## Eggerthella lenta DSM 2243 spent medium versus uninoculated defined medium with 10 mM acetate

Eggerthella lenta DSM 2243 was grown anaerobically for 50 h in the defined medium EDM1 supplemented with 10 mM acetate. Its culture supernatant was compared with uninoculated medium incubated in parallel, using HILIC LC-MS in negative mode. Acetate is the bacterium's main carbon source, and arginine catabolism supplies its energy.

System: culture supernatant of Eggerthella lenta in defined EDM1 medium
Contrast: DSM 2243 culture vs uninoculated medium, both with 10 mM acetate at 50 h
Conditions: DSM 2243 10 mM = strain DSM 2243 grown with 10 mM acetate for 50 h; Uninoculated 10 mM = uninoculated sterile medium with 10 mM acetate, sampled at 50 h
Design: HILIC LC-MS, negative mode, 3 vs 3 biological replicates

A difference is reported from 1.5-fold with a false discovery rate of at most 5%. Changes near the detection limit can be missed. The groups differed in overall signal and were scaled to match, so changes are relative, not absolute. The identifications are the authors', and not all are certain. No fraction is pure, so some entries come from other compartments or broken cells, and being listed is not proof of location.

Of 58 compounds compared, 16 were higher and 2 lower in “DSM 2243 10 mM” than in “Uninoculated 10 mM”.

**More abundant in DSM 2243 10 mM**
Glutamine [48x, 3/3 agree, q=8e-05]
Orotic acid [16x, 3/3 agree, q=0.0006]
Indoleacetic acid [13x, 3/3 agree, q=0.0002]
Ornithine [12x, 3/3 agree, q=0.0003]
Thymidine [11x, 3/3 agree, q=0.0007]
N-Acetylornithine [11x, 3/3 agree, q=0.0002]
Citrulline [9.6x, 3/3 agree, q=0.0004]
N-Acetyltryptophan [8.1x, 3/3 agree, q=0.0003]
Threonic acid [6.3x, 3/3 agree, q=0.03]
4,6-Dihydroxypyrimidine [4.8x, 3/3 agree, q=0.02]
Phenyllactic acid [3.9x, 3/3 agree, q=0.001]
Leucinic acid [3.8x, 3/3 agree, q=0.002]
Glutamic acid [2.6x, 3/3 agree, q=0.002]
Indolelactic acid [2.2x, 3/3 agree, q=0.02]
Lysine [2x, 3/3 agree, q=0.007]

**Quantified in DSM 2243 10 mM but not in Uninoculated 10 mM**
Uridine [3/3 replicates]

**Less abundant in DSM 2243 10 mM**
Pro-Arg [83x, 3/3 agree, q=0.0002]

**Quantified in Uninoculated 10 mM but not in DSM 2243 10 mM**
Guanine [3/3 replicates]

Among measurable fold changes, glutamine rose most, followed by orotic acid, indoleacetic acid, ornithine, thymidine, N-acetylornithine and citrulline. The arginine dipeptide Pro-Arg was almost entirely consumed. Uridine was not detected in sterile medium but appeared after growth, while guanine was not detected after growth.